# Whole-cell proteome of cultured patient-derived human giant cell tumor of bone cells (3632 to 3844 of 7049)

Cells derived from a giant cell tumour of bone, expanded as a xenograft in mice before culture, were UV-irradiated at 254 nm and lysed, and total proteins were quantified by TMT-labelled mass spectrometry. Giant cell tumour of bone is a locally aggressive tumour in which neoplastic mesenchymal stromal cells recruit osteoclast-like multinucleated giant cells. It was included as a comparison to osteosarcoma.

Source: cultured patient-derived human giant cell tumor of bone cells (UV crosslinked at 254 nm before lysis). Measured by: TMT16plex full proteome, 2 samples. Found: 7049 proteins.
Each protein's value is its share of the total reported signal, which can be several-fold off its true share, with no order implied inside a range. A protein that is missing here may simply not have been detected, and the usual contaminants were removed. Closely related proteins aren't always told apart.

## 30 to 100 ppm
gene,description
AAAS,Aladin
ABHD10,"Palmitoyl-protein thioesterase ABHD10, mitochondrial"
ABI2,Abl interactor 2
ABT1,Activator of basal transcription 1
ACSF3,"Malonate--CoA ligase ACSF3, mitochondrial"
ADAM17,Disintegrin and metalloproteinase domain-containing protein 17
AFAP1,Actin filament-associated protein 1
ANAPC2,Anaphase-promoting complex subunit 2
ANK1,Ankyrin-1
ANKRD44,Serine/threonine-protein phosphatase 6 regulatory ankyrin repeat subunit B
AP4B1,AP-4 complex subunit beta-1
ARHGAP10,Rho GTPase-activating protein 10
ARIH2,E3 ubiquitin-protein ligase ARIH2
ARL3,ADP-ribosylation factor-like protein 3
ARL6IP6,ADP-ribosylation factor-like protein 6-interacting protein 6
ARMC10,Armadillo repeat-containing protein 10
ATP2B2,Plasma membrane calcium-transporting ATPase 2
AURKB,Aurora kinase B
AVEN,Cell death regulator Aven
BRF1,"BRF1 homolog, subunit of RNA polymerase III transcription initiation factor IIIB (S. cerevisiae), isoform CRA_d"
BTN2A1,Butyrophilin subfamily 2 member A1
CCDC14,Coiled-coil domain-containing protein 14
CCNB2,Cyclin B2
CD151,Tetraspanin
CDC123,Translation initiation factor eIF2 assembly protein
CDC42,Cell division control protein 42 homolog
CDC42EP1,Cdc42 effector protein 1
CDC42EP4,Cdc42 effector protein 4
CDCA8,Borealin
CDKAL1,Threonylcarbamoyladenosine tRNA methylthiotransferase
CENPH,Centromere protein H
CEP135,Centrosomal protein of 135 kDa
CGAS,Cyclic GMP-AMP synthase
CLP1,Polyribonucleotide 5'-hydroxyl-kinase Clp1
CNBP,CCHC-type zinc finger nucleic acid binding protein
COASY,Bifunctional coenzyme A synthase
COMMD10,"COMM domain containing 10, isoform CRA_b"
COX5A,"Cytochrome c oxidase subunit 5A, mitochondrial"
CPS1,"Carbamoyl-phosphate synthase [ammonia], mitochondrial"
CSTB,Cystatin-B
CT45A6,Cancer/testis antigen family 45 member A6
CTDP1,RNA polymerase II subunit A C-terminal domain phosphatase
DCTN6,Dynactin subunit 6
DDI2,Protein DDI1 homolog 2
DDX49,Probable ATP-dependent RNA helicase DDX49
DSN1,Kinetochore-associated protein DSN1 homolog
EGLN1,Egl nine homolog 1
EIF1AD,Probable RNA-binding protein EIF1AD
ELMOD2,ELMO domain-containing protein 2
EMC8,ER membrane protein complex subunit 8
EMILIN1,EMILIN-1
EPHB4,Ephrin type-B receptor 4
ERAL1,"GTPase Era, mitochondrial"
ERCC3,General transcription and DNA repair factor IIH helicase/translocase subunit XPB
ERI1,3'-5' exoribonuclease 1
ETFDH,"Electron transfer flavoprotein-ubiquinone oxidoreductase, mitochondrial"
EXOSC5,Exosome complex component RRP46
FAM83D,Chromosome 20 open reading frame 129
FIBP,Acidic fibroblast growth factor intracellular-binding protein
FKBP11,Peptidyl-prolyl cis-trans isomerase FKBP11
FTSJ1,tRNA (cytidine(32)/guanosine(34)-2'-O)-methyltransferase
GADD45GIP1,Large ribosomal subunit protein mL64
GGPS1,Geranylgeranyl pyrophosphate synthase
GPATCH4,G patch domain-containing protein 4
GPN1,GPN-loop GTPase 1
GPRIN1,G protein-regulated inducer of neurite outgrowth 1
GPT2,Alanine aminotransferase 2
GPX1,Glutathione peroxidase
GTF2H4,General transcription factor IIH subunit 4
GTPBP10,GTP-binding protein 10
HAUS4,HAUS augmin-like complex subunit 4
HDHD2,Haloacid dehalogenase-like hydrolase domain-containing protein 2
HEATR5A,HEAT repeat-containing protein 5A
HOMER3,Homer protein homolog 3
ICT1,"Peptidyl-tRNA hydrolase ICT1, mitochondrial"
INTS14,Integrator complex subunit 14
IQGAP2,Ras GTPase-activating-like protein IQGAP2
IVNS1ABP,Influenza virus NS1A-binding protein
JUNB,Transcription factor JunB
KAT7,Histone acetyltransferase KAT7
KAT8,Histone acetyltransferase KAT8
KDSR,3-ketodihydrosphingosine reductase
KGD4,Alpha-ketoglutarate dehydrogenase component 4
KHDRBS3,"KH domain-containing, RNA-binding, signal transduction-associated protein 3"
KIDINS220,Kinase D-interacting substrate of 220 kDa
KIF13A,Kinesin-like protein KIF13A
KIF13B,Kinesin-like protein KIF13B
KNL1,Outer kinetochore KNL1 complex subunit KNL1
L3HYPDH,Trans-3-hydroxy-L-proline dehydratase
LANCL2,LanC-like protein 2
LIN54,Protein lin-54 homolog
LSM14A,Protein LSM14 homolog A
LTV1,Protein LTV1 homolog
MAGED1,Melanoma-associated antigen D1
MAPRE3,Microtubule-associated protein RP/EB family member 3
MAX,Protein max
MBD1,Methyl-CpG-binding domain protein 1
MBLAC2,Acyl-coenzyme A thioesterase MBLAC2
MCRS1,Microspherule protein 1
MED12,Mediator of RNA polymerase II transcription subunit 12
MED14,Mediator of RNA polymerase II transcription subunit 14
MEMO1,Protein MEMO1
MORF4L1,Mortality factor 4-like protein 1
MRM1,"rRNA methyltransferase 1, mitochondrial"
MRPL11,Large ribosomal subunit protein uL11m
MRPS28,Small ribosomal subunit protein bS1m
MT-CO2,Cytochrome c oxidase subunit 2
MTX2,Metaxin-2
MYH15,Myosin-15
NDE1,Nuclear distribution protein nudE homolog 1
NDUFS5,NADH dehydrogenase [ubiquinone] iron-sulfur protein 5
NMRAL1,NmrA-like family domain-containing protein 1
NSA2,Ribosome biogenesis protein NSA2 homolog
NUP62,Nuclear pore glycoprotein p62
OSTF1,Osteoclast-stimulating factor 1
OXNAD1,Oxidoreductase NAD-binding domain-containing protein 1
PARP10,Poly [ADP-ribose] polymerase
PAWR,PRKC apoptosis WT1 regulator protein
PCCB,"Propionyl-CoA carboxylase beta chain, mitochondrial"
PGLS,6-phosphogluconolactonase
PHF14,PHD finger protein 14
PHRF1,PHD and RING finger domain-containing protein 1
PIK3R2,Phosphatidylinositol 3-kinase regulatory subunit beta
PIP5K1A,Phosphatidylinositol 4-phosphate 5-kinase type-1 alpha
PKD2,Polycystin-2
PLA2G4A,Cytosolic phospholipase A2
PLAU,Urokinase-type plasminogen activator
PLXDC2,Plexin domain-containing protein 2
POLG2,DNA polymerase subunit gamma-2
POLR1D,DNA-directed RNA polymerases I and III subunit RPAC2
POLR2H,"DNA-directed RNA polymerases I, II, and III subunit RPABC3"
POLR3E,DNA-directed RNA polymerase III subunit RPC5
PPP1CC,Serine/threonine-protein phosphatase PP1-gamma catalytic subunit
PPP2R4,Serine/threonine-protein phosphatase 2A activator
PREPL,Prolyl endopeptidase-like
PRPF39,Pre-mRNA-processing factor 39
PRPS1,Ribose-phosphate pyrophosphokinase 1
PTPRA,Receptor-type tyrosine-protein phosphatase alpha
QSOX1,Sulfhydryl oxidase 1
RAB43,Ras-related protein Rab-43
RABL2A,Rab-like protein 2A
RAI1,Retinoic acid-induced protein 1
RANBP6,Ran-binding protein 6
REEP4,Receptor expression-enhancing protein 4
RHOA,Transforming protein RhoA
RHOT2,Mitochondrial Rho GTPase 2
RIOX1,Ribosomal oxygenase 1
RIOX2,Ribosomal oxygenase 2
RNF114,E3 ubiquitin-protein ligase RNF114
RNF31,E3 ubiquitin-protein ligase RNF31
RPRD1B,Regulation of nuclear pre-mRNA domain-containing protein 1B
RPS27L,40S ribosomal protein S27
RPS6KA5,Ribosomal protein S6 kinase
RTN1,Reticulon-1
SBF1,Myotubularin-related protein 5
SCRN2,Secernin-2
SEC14L1,SEC14-like protein 1
SH3BGRL,Adapter SH3BGRL
SIK3,Serine/threonine-protein kinase SIK3
SIRT6,NAD-dependent protein deacylase sirtuin-6
SLC30A1,Proton-coupled zinc antiporter SLC30A1
SLC39A14,Zinc transporter ZIP14
SMG7,Nonsense-mediated mRNA decay factor SMG7
SMPD4,Sphingomyelin phosphodiesterase 4
SNAP29,Synaptosomal-associated protein 29
SORT1,Sortilin
SPG21,Maspardin
SPIN1,Spindlin-1
SQSTM1,Sequestosome-1
STK25,Serine/threonine-protein kinase 25
STK39,STE20/SPS1-related proline-alanine-rich protein kinase
STRN4,Striatin-4
STX18,Syntaxin-18
STX8,Syntaxin-8
SUPV3L1,"ATP-dependent RNA helicase SUPV3L1, mitochondrial"
SYNJ2BP-COX16,Protein SYNJ2BP-COX16
TAF6,Transcription initiation factor TFIID subunit 6
TARBP2,RISC-loading complex subunit TARBP2
TBCEL,Tubulin-specific chaperone cofactor E-like protein
TMEM106B,Transmembrane protein 106B
TMEM209,Transmembrane protein 209
TMEM263,Transmembrane protein 263
TNFAIP2,Tumor necrosis factor alpha-induced protein 2
TNPO2,Transportin-2
TOLLIP,Toll-interacting protein
TOM1L1,TOM1-like protein 1
TRIM16,Tripartite motif-containing protein 16
TRIM22,E3 ubiquitin-protein ligase TRIM22
TRIM56,E3 ubiquitin-protein ligase TRIM56
TRMT2A,tRNA (uracil-5-)-methyltransferase homolog A
TSPAN4,Tetraspanin
TUFT1,Tuftelin
TYMP,Thymidine phosphorylase
UAP1L1,UDP-N-acetylhexosamine pyrophosphorylase-like protein 1
UBE2D3,Ubiquitin-conjugating enzyme E2 D3
UBP1,Upstream-binding protein 1
URB2,Unhealthy ribosome biogenesis protein 2 homolog
USE1,Vesicle transport protein USE1
USP25,Ubiquitin carboxyl-terminal hydrolase 25
USP28,Ubiquitin carboxyl-terminal hydrolase 28
USP36,Ubiquitin carboxyl-terminal hydrolase 36
UVRAG,UV radiation resistance-associated gene protein
VAMP5,Vesicle-associated membrane protein 5
VPS26B,Vacuolar protein sorting-associated protein 26B
VTI1A,Vesicle transport through interaction with t-SNAREs homolog 1A
WARS2,"Tryptophan--tRNA ligase, mitochondrial"
WASL,Actin nucleation-promoting factor WASL
WBP4,WW domain-binding protein 4
WFS1,Wolframin
YEATS4,YEATS domain-containing protein 4
ZCCHC3,Zinc finger CCHC domain-containing protein 3
ZFP36L1,mRNA decay activator protein ZFP36L1
ZFYVE1,Zinc finger FYVE domain-containing protein 1